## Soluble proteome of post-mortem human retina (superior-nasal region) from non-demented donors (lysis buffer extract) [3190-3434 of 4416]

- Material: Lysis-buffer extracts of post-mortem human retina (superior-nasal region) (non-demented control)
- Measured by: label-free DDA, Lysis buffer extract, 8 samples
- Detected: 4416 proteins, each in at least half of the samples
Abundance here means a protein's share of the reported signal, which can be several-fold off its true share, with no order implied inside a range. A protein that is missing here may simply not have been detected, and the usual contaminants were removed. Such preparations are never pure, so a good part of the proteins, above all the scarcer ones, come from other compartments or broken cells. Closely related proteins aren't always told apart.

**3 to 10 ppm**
- AASDHPPT [Q9NRN7]
- ABL2 [P42684]
- ACAN [P16112]
- ACBD7 [Q8N6N7]
- ACTC1 [P68032]
- ACTR3B [Q9P1U1]
- ADCYAP1R1 [P41586]
- ADHFE1 [Q8IWW8]
- AGPS [O00116]
- ALDH1A2 [O94788]
- ALG2 [Q9H553]
- AMDHD1 [Q96NU7]
- AMPD3 [Q01432]
- APC [P25054]
- ARF5 [P84085]
- ARHGEF11 [O15085]
- ARID1A [O14497]
- ASMTL [O95671]
- ATAD1 [Q8NBU5]
- ATCAY [Q86WG3]
- AUH [Q13825]
- BET1L [Q9NYM9]
- BOLA1 [Q9Y3E2]
- BST2 [Q10589]
- C19orf25 [Q9UFG5]
- C1S [P09871]
- C2CD2 [Q9Y426]
- C8A [P07357]
- CA4 [P22748]
- CAMSAP1 [Q5T5Y3]
- CBL [P22681]
- CCDC43 [Q96MW1]
- CCDC50 [Q8IVM0]
- CCDC92 [Q53HC0]
- CD2BP2 [O95400]
- CD38 [P28907]
- CD46 [P15529]
- CD81 [P60033]
- CDKN2C [P42773]
- CHAMP1 [Q96JM3]
- CIAO2A [Q9H5X1]
- CNMD [O75829]
- CNOT3 [O75175]
- COL6A3 [P12111]
- COPZ1 [P61923]
- COQ7 [Q99807]
- CPT1C [Q8TCG5]
- CPVL [Q9H3G5]
- CRELD1 [Q96HD1]
- CRIP1 [P50238]
- CRYGB [P07316]
- CSPG5 [O95196]
- CUL5 [Q93034]
- CYFIP1 [Q7L576]
- CYGB [Q8WWM9]
- DCPS [Q96C86]
- DIDO1 [Q9BTC0]
- DIRAS2 [Q96HU8]
- DKC1 [O60832]
- DNAJB4 [Q9UDY4]
- DSG2 [Q14126]
- DTD2 [Q96FN9]
- EFHD1 [Q9BUP0]
- EIF2S2 [P20042]
- EIF3D [O15371]
- EIF5 [P55010]
- ELAVL2 [Q12926]
- ERLEC1 [Q96DZ1]
- ETF1 [P62495]
- F9 [P00740]
- FAM171A2 [A8MVW0]
- FARP1 [Q9Y4F1]
- FBLN1 [P23142]
- FKBP8 [Q14318]
- FXN [Q16595]
- GABBR1 [Q9UBS5]
- GBF1 [Q92538]
- GGA1 [Q9UJY5]
- GGT1 [P19440]
- GJA8 [P48165]
- GLDC [P23378]
- GNL1 [P36915]
- GOLM2 [Q6P4E1]
- GRM5 [P41594]
- GSPT1 [P15170]
- GSTA1 [P08263]
- GSTK1 [Q9Y2Q3]
- GSTT1 [P30711]
- H2AC25 [Q7L7L0]
- HCCS [P53701]
- HCN2 [Q9UL51]
- HDAC1 [Q13547]
- HIGD1A [Q9Y241]
- HINT3 [Q9NQE9]
- HKDC1 [Q2TB90]
- HMGN3 [Q15651]
- IGFBP7 [Q16270]
- IGHV3-7 [P01780]
- IGKV3D-15 [A0A087WSY6]
- IGLV3-25 [P01717]
- IKBKG [Q9Y6K9]
- IL6ST [P40189]
- ITGAM [P11215]
- ITPKB [P27987]
- ITSN2 [Q9NZM3]
- JCHAIN [P01591]
- KCNAB2 [Q13303]
- KCNIP4 [Q6PIL6]
- KDSR [Q06136]
- KIAA1143 [Q96AT1]
- KIF5C [O60282]
- KRAS [P01116]
- LAMTOR2 [Q9Y2Q5]
- LBH [Q53QV2]
- LMTK3 [Q96Q04]
- LNPEP [Q9UIQ6]
- LTF [P02788]
- LUC7L3 [O95232]
- LYRM4 [Q9HD34]
- LYSMD2 [Q8IV50]
- MAN2B1 [O00754]
- MAP6D1 [Q9H9H5]
- MARK4 [Q96L34]
- MEGF10 [Q96KG7]
- MERTK [Q12866]
- METTL3 [Q86U44]
- MFAP2 [P55001]
- MINDY1 [Q8N5J2]
- MINDY2 [Q8NBR6]
- MLST8 [Q9BVC4]
- MMGT1 [Q8N4V1]
- MOB4 [Q9Y3A3]
- MOBP [Q13875]
- MPDZ [O75970]
- MPRIP [Q6WCQ1]
- MRPL17 [Q9NRX2]
- MRPL21 [Q7Z2W9]
- MRPL24 [Q96A35]
- MRPL41 [Q8IXM3]
- MRPS30 [Q9NP92]
- MT-ND4 [P03905]
- MTA2 [O94776]
- MYL9 [P24844]
- NAPEPLD [Q6IQ20]
- NDRG3 [Q9UGV2]
- NDUFB1 [O75438]
- NEDD4L [Q96PU5]
- NHLRC2 [Q8NBF2]
- NIBAN1 [Q9BZQ8]
- NOVA1 [P51513]
- NPC1 [O15118]
- NT5C3A [Q9H0P0]
- NUDCD1 [Q96RS6]
- NUDT1 [P36639]
- NUDT16 [Q96DE0]
- NUDT2 [P50583]
- NUP153 [P49790]
- PAK2 [Q13177]
- PAM [P19021]
- PAM16 [Q9Y3D7]
- PAPOLA [P51003]
- PCM1 [Q15154]
- PCSK2 [P16519]
- PCYT1A [P49585]
- PDS5B [Q9NTI5]
- PDZD11 [Q5EBL8]
- PGAP1 [Q75T13]
- PHLDB1 [Q86UU1]
- PIGO [Q8TEQ8]
- PIP4P1 [Q86T03]
- PLCL1 [Q15111]
- PLEKHA6 [Q9Y2H5]
- PLOD2 [O00469]
- PLSCR4 [Q9NRQ2]
- PLXDC1 [Q8IUK5]
- POMGNT2 [Q8NAT1]
- PPIL4 [Q8WUA2]
- PPP1R1B [Q9UD71]
- PPP1R9A [Q9ULJ8]
- PPP2R5C [Q13362]
- PPT2 [Q9UMR5]
- PRELID1 [Q9Y255]
- PRKAR1B [P31321]
- PRPH [P41219]
- PRRT1 [Q99946]
- PRRT3 [Q5FWE3]
- PSMB10 [P40306]
- PTPRA [P18433]
- PTPRG [P23470]
- PYCARD [Q9ULZ3]
- RAMAC [Q9BTL3]
- RAPH1 [Q70E73]
- RBPMS [Q93062]
- RDH13 [Q8NBN7]
- RFTN1 [Q14699]
- RILPL1 [Q5EBL4]
- RIMBP2 [O15034]
- RING1 [Q06587]
- RMND1 [Q9NWS8]
- RUSF1 [Q96GQ5]
- SCFD1 [Q8WVM8]
- SCN2B [O60939]
- SDF2 [Q99470]
- SERF2 [P84101]
- SEZ6L [Q9BYH1]
- SH3GL3 [Q99963]
- SH3GLB1 [Q9Y371]
- SHC3 [Q92529]
- SLC2A3 [P11169]
- SLC4A4 [Q9Y6R1]
- SOX2 [P48431]
- SPOCK1 [Q08629]
- SRC [P12931]
- SRGAP3 [O43295]
- SRRM1 [Q8IYB3]
- STARD9 [Q9P2P6]
- STRA6 [Q9BX79]
- STRBP [Q96SI9]
- STT3B [Q8TCJ2]
- SULT1A1 [P50225]
- SYNJ2BP [P57105]
- SYNPO2 [Q9UMS6]
- TATDN3 [Q17R31]
- TBCD [Q9BTW9]
- TERF2 [Q15554]
- TGOLN2 [O43493]
- THOC7 [Q6I9Y2]
- TIMM29 [Q9BSF4]
- TIMM8B [Q9Y5J9]
- TMEM106B [Q9NUM4]
- TMEM109 [Q9BVC6]
- TMEM201 [Q5SNT2]
- TMOD1 [P28289]
- TMSB10 [P63313]
- TMX3 [Q96JJ7]
- TRA2A [Q13595]
- TRMT1 [Q9NXH9]
- TRMT112 [Q9UI30]
- TSFM [P43897]
- UAP1 [Q16222]
- VPS37B [Q9H9H4]
- WDR45B [Q5MNZ6]
- WIPF1 [O43516]
- WTAP [Q15007]
- ZFYVE19 [Q96K21]